Apob (Apolipoprotein B-100) in Rattus norvegicus

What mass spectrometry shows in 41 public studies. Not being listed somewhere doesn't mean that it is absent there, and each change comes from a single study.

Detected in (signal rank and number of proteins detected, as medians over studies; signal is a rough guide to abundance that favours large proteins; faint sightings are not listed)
  primitive heart tube — rank 160 of 7100 (1 study)
  cerebrospinal fluid — rank 69 of 990 (1 study)
  heart primordium — rank 440 of 7200 (1 study)
  blood plasma — rank 94 of 230 (3 studies, 74 to 100)
  blood — rank 320 of 1400 (1 study)
  liver — rank 500 of 3000 (14 studies, middle half 340 to 800)
  heart ventricle — rank 510 of 2100 (1 study)
  skin — rank 420 of 780 (1 study)
  right atrium — rank 1100 of 5700 (1 study)
  left atrium — rank 1200 of 5600 (1 study)
  lung — rank 1100 of 5100 (3 studies, 930 to 2100)
  heart left ventricle — rank 920 of 3000 (2 studies, 290 to 1600)
  spleen — rank 930 of 2600 (1 study)
  left ventricle — rank 1400 of 5400 (1 study)
  right ventricle — rank 1500 of 5300 (1 study)
  skeletal muscle — rank 1100 of 1700 (1 study)
  heart — rank 2000 of 4400 (7 studies, 800 to 3200)
  cardiac fibroblasts — rank 1700 of 2800 (1 study)
  brain — rank 1800 of 3000 (2 studies, 1400 to 2200)
  neurointermediate lobe of pituitary — rank 3100 of 7400 (2 studies, 2100 to 4100)
  testis — rank 2500 of 4200 (2 studies, 1200 to 3800)
  spinal cord — rank 3700 of 7100 (1 study)
  cardiomyocytes — rank 3600 of 5500 (1 study)
  hippocampus — rank 4000 of 6500 (2 studies, 2400 to 5700)
  frontal cortex — rank 4600 of 6700 (1 study)

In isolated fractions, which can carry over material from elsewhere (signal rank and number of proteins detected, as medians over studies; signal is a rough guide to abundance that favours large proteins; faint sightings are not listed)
  blood plasma, depleted of abundant proteins — rank 84 of 2800 (2 studies, 52 to 120)
  liver, microsomes — rank 520 of 5400 (1 study)

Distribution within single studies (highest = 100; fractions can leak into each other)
  liver 100, heart 25, lung 18, spleen 17, down to brain 8
  skeletal muscle 100, lung 91, testis 39, kidney 32

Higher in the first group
  left ventricular myocardium of adult male Sprague-Dawley rats; 4 h after 13.5 min ischemia-reperfusion vs early time point, without preconditioning: 2.5-fold (n=8)
  lung tissue of rats; 3 h after oleic acid vs before treatment: 5.2-fold (n=3)
  lung tissue of rats; 6 h after oleic acid vs before treatment: 4.4-fold (n=3)
  lung tissue of rats; 24 h after oleic acid vs before treatment: 1.6-fold (n=3)
  spinal cord of adult Sprague-Dawley rats; cryoapplication spinal cord injury site vs intact (15 h): 3.3-fold (n=2)

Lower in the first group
  left ventricular myocardium of adult male Sprague-Dawley rats; ischemic preconditioning vs no preconditioning, 4 h after reperfusion from 13.5 min ischemia: 1.6-fold (n=8)

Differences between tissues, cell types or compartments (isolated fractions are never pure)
  Rattus norvegicus; brain vs liver: quantified only in liver (n=3)
  Rattus norvegicus; cardiac fibroblasts vs cardiomyocytes: 2.2-fold higher (n=3)
  Rattus norvegicus; liver vs brain: 9.3-fold higher (n=8, technical repeats)
  Rattus norvegicus; lung vs kidney: 2.6-fold higher (n=4)
  Rattus norvegicus; leg muscle vs kidney: 3.3-fold higher (n=4)